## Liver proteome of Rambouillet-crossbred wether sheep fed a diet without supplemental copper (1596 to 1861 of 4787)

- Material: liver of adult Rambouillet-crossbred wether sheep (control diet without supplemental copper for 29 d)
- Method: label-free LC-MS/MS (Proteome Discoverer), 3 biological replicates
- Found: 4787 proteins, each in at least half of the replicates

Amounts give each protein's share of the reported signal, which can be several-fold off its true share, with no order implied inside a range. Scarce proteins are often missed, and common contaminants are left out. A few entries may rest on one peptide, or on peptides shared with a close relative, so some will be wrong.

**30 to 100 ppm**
gene,protein_name
ACACA,Acetyl-CoA carboxylase 1
ADD3,Adducin 3
AGPAT2,1-acyl-sn-glycerol-3-phosphate acyltransferase
AGT,Angiotensinogen
AHCYL1,Adenosylhomocysteinase
AIF1,Allograft inflammatory factor 1
AK4,"Adenylate kinase 4, mitochondrial"
API5,Apoptosis inhibitor 5
ARRB1,Arrestin beta 1
ARSA,Arylsulfatase A
ASNA1,
CEPT1,Choline/ethanolamine phosphotransferase 1
CLIC1,Chloride intracellular channel protein
COL1A2,Collagen type I alpha 2 chain
COQ5,"2-methoxy-6-polyprenyl-1,4-benzoquinol methylase, mitochondrial"
CRK,"CRK proto-oncogene, adaptor protein"
CUL4B,Cullin 4B
DBNL,Drebrin like
DERL1,Derlin
DNAJA3,DnaJ heat shock protein family (Hsp40) member A3
DNPH1,2'-deoxynucleoside 5'-phosphate N-hydrolase 1
DPM1,Dolichol-phosphate mannosyltransferase subunit 1
EIF4B,Eukaryotic translation initiation factor 4B
EIF6,Eukaryotic translation initiation factor 6
ESRP2,Epithelial splicing regulatory protein 2
F11R,Junctional adhesion molecule A
FAM162A,Family with sequence similarity 162 member A
FLOT2,Flotillin
GAS2,Growth arrest specific 2
GBA,Glucosylceramidase
GSPT1,G1 to S phase transition 1
HMOX1,heme oxygenase (biliverdin-producing)
IAH1,Isoamyl acetate-hydrolyzing esterase 1 homolog
IDH1,Isocitrate dehydrogenase
INPP1,Inositol polyphosphate-1-phosphatase
JEQ12_000172,Microtubule-actin cross-linking factor 1
JEQ12_000295,Cytochrome P450 4A11-like
JEQ12_000476,K Homology domain-containing protein
JEQ12_000561,Fcf2 pre-rRNA processing C-terminal domain-containing protein
JEQ12_000645,glutathione transferase
JEQ12_000850,Thioesterase domain-containing protein
JEQ12_001339,Leukocyte surface antigen CD47
JEQ12_001418,Protein MIX23
JEQ12_001619,Golgi integral membrane protein 4
JEQ12_001741,Plastin-1
JEQ12_002047,Fibronectin type-III domain-containing protein
JEQ12_002344,Lysosome-associated membrane glycoprotein 1
JEQ12_002422,"NADPH:adrenodoxin oxidoreductase, mitochondrial"
JEQ12_002441,Growth factor receptor-bound protein 2
JEQ12_002484,RRM domain-containing protein
JEQ12_002489,Uncharacterized protein
JEQ12_002539,Nuclear protein localization protein 4 homolog
JEQ12_002585,protein-ribulosamine 3-kinase
JEQ12_002722,Cytochrome c oxidase assembly factor 3
JEQ12_002759,IF rod domain-containing protein
JEQ12_002873,Secernin-2
JEQ12_002963,PCI domain-containing protein
JEQ12_003211,Pre-mRNA-processing-splicing factor 8
JEQ12_003692,Dynamin-type G domain-containing protein
JEQ12_003860,EF-hand domain-containing protein
JEQ12_003890,Calcyclin-binding protein
JEQ12_004051,Peptidase M1 leukotriene A4 hydrolase/aminopeptidase C-terminal domain-containing protein
JEQ12_004195,Cubilin
JEQ12_004546,Transmembrane 9 superfamily member
JEQ12_004777,Splicing factor 3B subunit 3
JEQ12_004781,RNA helicase
JEQ12_004788,Golgi apparatus protein 1
JEQ12_004838,Estradiol 17-beta-dehydrogenase 2
JEQ12_004957,"Cytochrome c oxidase subunit 7A2, mitochondrial"
JEQ12_005163,Programmed cell death protein 5
JEQ12_005303,Mitochondrial import inner membrane translocase subunit TIM50
JEQ12_005328,U1 small nuclear ribonucleoprotein A
JEQ12_005409,Ig-like domain-containing protein
JEQ12_005410,Mitochondrial import receptor subunit TOM40 homolog
JEQ12_005440,HELP domain-containing protein
JEQ12_005469,AP complex subunit sigma
JEQ12_005483,EH domain-containing protein 2
JEQ12_005694,Uncharacterized protein
JEQ12_005812,Charged multivesicular body protein 2a
JEQ12_005896,2Fe-2S ferredoxin-type domain-containing protein
JEQ12_006039,EF-hand domain-containing protein
JEQ12_006411,Protein lin-7 homolog
JEQ12_006458,Dihydrolipoamide acetyltransferase component of pyruvate dehydrogenase complex
JEQ12_006764,Beta-hexosaminidase
JEQ12_006965,Brain acid soluble protein 1
JEQ12_007271,26S proteasome non-ATPase regulatory subunit 9
JEQ12_007357,Stalled ribosome sensor GCN1
JEQ12_007460,Cytosolic arginine sensor for mTORC1 subunit 1
JEQ12_007548,Mitogen-activated protein kinase
JEQ12_007810,Tight junction protein ZO-1
JEQ12_007869,Cytochrome P450 1A
JEQ12_007870,Cytochrome P450 1A
JEQ12_007917,PX domain-containing protein
JEQ12_007995,Legumain
JEQ12_008030,Glutaredoxin domain-containing protein
JEQ12_008157,dolichyl-diphosphooligosaccharide--protein glycotransferase
JEQ12_008185,Phosphoinositide phospholipase C
JEQ12_008397,Uncharacterized protein
JEQ12_008841,Mimecan
JEQ12_008846,Cathepsin L1
JEQ12_009086,Guanine nucleotide-binding protein subunit alpha
JEQ12_009164,Peptidase M28 domain-containing protein
JEQ12_009335,Kinesin-like protein KIF13B
JEQ12_009366,HMG box domain-containing protein
JEQ12_009370,Ig-like domain-containing protein
JEQ12_009455,Nck-associated protein 1
JEQ12_009644,UBX domain-containing protein
JEQ12_009685,Small monomeric GTPase
JEQ12_009724,Splicing factor 3B subunit 1 domain-containing protein
JEQ12_009945,Prothymosin alpha
JEQ12_009972,Histone-binding protein RBBP4 N-terminal domain-containing protein
JEQ12_010014,Protein 4.1
JEQ12_010248,Prefoldin subunit 6
JEQ12_010892,Dipeptidyl peptidase 1
JEQ12_011088,Transmembrane protein 109
JEQ12_011318,Glutathione S-transferase
JEQ12_011363,cysteine--tRNA ligase
JEQ12_011467,AAA+ ATPase domain-containing protein
JEQ12_011539,Phosphoinositide 3-kinase adapter protein 1
JEQ12_011620,Uncharacterized protein
JEQ12_011630,Cytosolic purine 5'-nucleotidase
JEQ12_011710,BAG family molecular chaperone regulator 3
JEQ12_011989,Inositol-1-monophosphatase
JEQ12_012184,Lipase maturation factor
JEQ12_012372,ABC-type glutathione-S-conjugate transporter
JEQ12_012480,Mitogen-activated protein kinase
JEQ12_012571,vitamin-K-epoxide reductase (warfarin-sensitive)
JEQ12_012596,Eukaryotic translation initiation factor 4H
JEQ12_012656,Arsenite-resistance protein 2
JEQ12_012662,Transferrin receptor protein 2
JEQ12_012747,Fascin
JEQ12_012861,Nidogen-1
JEQ12_012865,Galectin
JEQ12_012920,RRM domain-containing protein
JEQ12_012942,GTP-binding protein SAR1a
JEQ12_013158,Sorbin and SH3 domain-containing protein 2
JEQ12_013372,14 kDa phosphohistidine phosphatase
JEQ12_014067,Protein MEMO1
JEQ12_014124,CUE domain-containing protein
JEQ12_014339,Prefoldin subunit 5
JEQ12_014392,LIM zinc-binding domain-containing protein
JEQ12_014554,Endoplasmic reticulum lectin
JEQ12_014628,Tetraspanin
JEQ12_014698,Uncharacterized protein
JEQ12_014746,thioredoxin-disulfide reductase
JEQ12_014862,Dynein axonemal intermediate chain 7
JEQ12_014919,Phospholipase B-like
JEQ12_015025,PCI domain-containing protein
JEQ12_015380,Anterior gradient protein 2 homolog
JEQ12_015459,Mitochondrial-processing peptidase subunit beta
JEQ12_015878,AIG1-type G domain-containing protein
JEQ12_016047,Coatomer subunit epsilon
JEQ12_016091,6-phosphogluconolactonase
JEQ12_016337,dynamin GTPase
JEQ12_016440,Uncharacterized protein
JEQ12_016507,SGTA homodimerisation domain-containing protein
JEQ12_016850,UBC core domain-containing protein
JEQ12_017026,ENTH domain-containing protein
JEQ12_017052,Hyaluronan mediated motility receptor
JEQ12_017144,Alpha-mannosidase
JEQ12_017266,Eukaryotic translation initiation factor 4E
JEQ12_017296,HECT domain-containing protein
JEQ12_017465,UDP-glucuronosyltransferase
JEQ12_017599,HMG box domain-containing protein
JEQ12_017671,Class II aldolase/adducin N-terminal domain-containing protein
JEQ12_017773,AP-3 complex subunit beta
JEQ12_017786,Glucosamine 6-phosphate N-acetyltransferase
JEQ12_017981,Ribonuclease A-domain domain-containing protein
JEQ12_018447,Acyl-coenzyme A thioesterase 4
JEQ12_019011,Mitochondrial pyruvate carrier
JEQ12_019013,Uncharacterized protein
JEQ12_019144,Poly(U)-binding-splicing factor PUF60
JEQ12_019706,Uncharacterized protein
JEQ12_020065,Uncharacterized protein
JEQ12_020066,Protein ZIP4 homolog
LMO7,LIM domain 7
LOC101104832,Sulfotransferase
LOC101105780,Acyl-CoA dehydrogenase family member 10
LOC101105863,Taurochenodeoxycholic 6 alpha-hydroxylase-like
LOC101110160,Protein DDI1 homolog 2
LOC101116841,Cholesterol 7-alpha-monooxygenase
LOC101120001,Apolipoprotein R-like
LOC101121420,Cytochrome b-c1 complex subunit 8
LONP2,"Lon protease homolog 2, peroxisomal"
LPGAT1,Lysophosphatidylglycerol acyltransferase 1
M6PR,"Mannose-6-phosphate receptor, cation dependent"
MMAA,Metabolism of cobalamin associated A
MMAB,Metabolism of cobalamin associated B
MTCH1,Mitochondrial carrier 1
NBAS,NBAS subunit of NRZ tethering complex
ND5,NADH-ubiquinone oxidoreductase chain 5
NDUFA7,NADH dehydrogenase [ubiquinone] 1 alpha subcomplex subunit 7
NDUFA8,NADH dehydrogenase [ubiquinone] 1 alpha subcomplex subunit 8
NIT1,Nitrilase 1
NUDT5,Nudix hydrolase 5
NUP93,Nuclear pore complex protein Nup93
PDXP,Pyridoxal phosphatase
PEX11G,Peroxisomal biogenesis factor 11 gamma
PFDN1,Prefoldin subunit 1
PGM5,Phosphoglucomutase 5
PPP2R2A,Serine/threonine-protein phosphatase 2A 55 kDa regulatory subunit B
PPP2R5A,Serine/threonine-protein phosphatase 2A 56 kDa regulatory subunit
RBKS,Ribokinase
RMDN3,Regulator of microtubule dynamics 3
ROCK1,Rho-associated protein kinase
S100A8,S100 calcium binding protein A8
S100A9,Protein S100
SERBP1,SERPINE1 mRNA binding protein 1
SERPINA5,Serpin family A member 5
SLC16A7,Solute carrier family 16 member 7
SLC25A22,Solute carrier family 25 member 22
SLC33A1,Solute carrier family 33 member 1
SLC39A14,Solute carrier family 39 member 14
SSR3,Translocon-associated protein subunit gamma
TJP2,Tight junction protein 2
TM9SF2,Transmembrane 9 superfamily member
TMOD3,Tropomodulin-3
TPK1,Thiamine pyrophosphokinase
TPMT,Thiopurine S-methyltransferase
TPR,Nucleoprotein TPR
UBQLN1,Ubiquilin 1
UMPS,Uridine 5'-monophosphate synthase
V15,Type I wool keratin intermediate filament 8c1
W5PA30,Signal peptidase complex subunit 3
W5PJI9,Ubiquitin-fold modifier 1
W5Q2Z5,leucine--tRNA ligase
W5Q942,COP9 signalosome complex subunit 6
XRCC6,X-ray repair cross complementing 6

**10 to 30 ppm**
symbol,protein_name
ARHGAP42,Rho GTPase activating protein 42
CAVIN2,Caveolae associated protein 2
CLYBL,Citramalyl-CoA lyase
COPS5,COP9 signalosome subunit 5
CPNE1,Copine 1
EIF3G,Eukaryotic translation initiation factor 3 subunit G
IST1,IST1 homolog
ITIH4,Inter-alpha-trypsin inhibitor heavy chain 4
JEQ12_002292,Dolichyl-phosphate-mannose--protein mannosyltransferase
JEQ12_002761,IF rod domain-containing protein
JEQ12_003206,Replication protein A subunit
JEQ12_003688,Short-chain dehydrogenase/reductase 3
JEQ12_003936,Laminin subunit gamma-1
JEQ12_005356,Ig-like domain-containing protein
JEQ12_005813,NEDD8-conjugating enzyme UBC12
JEQ12_008999,AFP-like domain-containing protein
JEQ12_009314,NADH dehydrogenase [ubiquinone] 1 beta subcomplex subunit 6
JEQ12_009521,Integrin alpha-2 domain-containing protein
JEQ12_009650,2-amino-3-carboxymuconate-6-semialdehyde decarboxylase
JEQ12_009905,NADH dehydrogenase [ubiquinone] 1 alpha subcomplex subunit 5
JEQ12_010177,UBR-type domain-containing protein
JEQ12_012643,Mitochondrial fission 1 protein
JEQ12_015639,Synaptobrevin homolog YKT6
JEQ12_016555,Multiple epidermal growth factor-like domains protein 10
JEQ12_018184,Sorting nexin-1
JEQ12_018337,Reticulon
JEQ12_018422,Synaptojanin-2-binding protein
JEQ12_020430,Xaa-Pro aminopeptidase 2
KYAT3,Kynurenine aminotransferase 3
MBLA,Mannose-binding protein A
NUDT9,ADP-ribose pyrophosphatase
OXSR1,non-specific serine/threonine protein kinase
RAP1A,small monomeric GTPase
SRI,Sorcin
TFAM,"Transcription factor A, mitochondrial"
TPD52,Tumor protein D52
TSTD1,Thiosulfate sulfurtransferase like domain containing 1
W5PAI1,PALM2 and AKAP2 fusion